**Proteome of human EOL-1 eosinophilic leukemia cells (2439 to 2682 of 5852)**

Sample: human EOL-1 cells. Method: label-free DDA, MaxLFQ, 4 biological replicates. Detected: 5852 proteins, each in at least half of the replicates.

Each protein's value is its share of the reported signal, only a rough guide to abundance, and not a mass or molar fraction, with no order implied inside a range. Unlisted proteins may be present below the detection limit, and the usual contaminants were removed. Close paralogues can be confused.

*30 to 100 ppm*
AAAS
AAK1
AARSD1
ABHD12
ACBD3
ACOT13
AGFG1
AIF1
AKAP8L
AKAP9
ALDH3A2
ALDH5A1
ANAPC1
ANKRD17
ANKRD27
AP2S1
ARF5
ARFGAP1
ARHGAP25
ARHGAP35
ASF1B
ASPSCR1
BCKDHA
BICD2
BRCC3
BRD3
BRK1
CASP4
CCDC43
CCDC88A
CCDC93
CCNT1
CD33
CD53
CD81
CD99
CENPC
CERS2
CHD1L
CHD2
CISD1
CNOT10
CNOT3
COMMD4
CST7
CSTF2
CTSG
CUX1
DDX10
DDX51
DDX52
DENND10/DENND10P1
DERA
DHX8
DOCK10
DYNC2H1
EFL1
EHMT1
EIF2B5
ERMP1
ETFDH
EXOC3
EXOC7
EXOSC7
FAHD2A
FAM136A
FECH
FES
FOXK1
GALNT1
GALNT2
GATAD2B
GGT5
GLMN
GLRX
GNAI3
GNAS
GNS
GPKOW
GPX4
GTF2B
GTF3C2
GTPBP1
GYG1
HCCS
HEATR5B
HIRIP3
HMBS
HMGCS1
HOMER3
HSDL2
IGBP1
IMPA1
INTS4
IRF8
IRGQ
ISG20L2
ISY1
ITPR1
KMT2C
LAMTOR3
LEO1
LIMD2
LRCH3
LUC7L
MAP3K7
MAPKAPK3
MBOAT7
METTL13
MORC3
MRPL17
MRPL3
MRPL45
MRPL47
MRPL50
MRPL53
MRPS16
MRPS18A
MRPS25
MRPS31
MRPS35
MT2A/MT1G
NADK2
NAGK
NAPRT
NBAS
NCDN
NCOA5
NDC80
NDUFA6
NDUFA7
NDUFAB1
NDUFAF4
NDUFB11
NDUFB4
NDUFS8
NIF3L1
NIP7
NOL10
NSD3
NUDCD2
NUP35
NUP37
NUSAP1
OARD1
OGFOD1
ORC2
P3H1
PAK1IP1
PCID2
PECAM1
PEX19/DCAF8
PHF6
PI4KA
PITHD1
PLCB2
POFUT1
POGZ
POLR1E
POLR1G
POLR2I
PPCS
PPM1F
PPWD1
PRPF38A
PSME3IP1
PSMG1
PTCD1
PTDSS1
QRICH1
RAB5B
RABEP1
RABEP2
RAD23A
RASSF2
RBM42
RER1
RHOXF2
RIC8A
RING1
RNGTT
RPRD1A
RPS29
RREB1
RSF1
SCAMP2
SCARB2
SDF4
SEC24A
SEC61B
SEL1L
SERPINH1
SETD3
SIRPA
SLC29A1
SLC7A5
SPC24
SPECC1
SPI1
SREK1
SRGAP2
SRSF4
STAG1
STAM
STAT6
STAU1
STX4
SUPV3L1
SUZ12
TACC1
TASOR
TEX10
TMED3
TMX2
TRAPPC8
TRIM33
TRIM65
TRIP13
TUBA4A
TXN2
TXNRD2
UBA7
UBAP2
UBE2C
UBE2J1
UBE4A
UFD1
UGDH
USP19
VARS2
VIPAS39
VPS11
VPS16
VPS35L
VPS36
WASF2
WDR46
WDR70
WDR74
WIPF1
WTAP
ZC3HC1
ZNF143
ZNF451